Title: Neurospora crassa NCU08130 (Uncharacterized protein)

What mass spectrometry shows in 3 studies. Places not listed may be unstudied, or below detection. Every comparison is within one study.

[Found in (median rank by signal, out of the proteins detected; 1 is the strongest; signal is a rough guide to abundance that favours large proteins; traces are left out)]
* conidia | #1100 of 3600 (1 study)
* cultured cells | #1400 of 3200 (2 studies, 1200 to 1600)
* mycelium | #1900 of 3600 (1 study)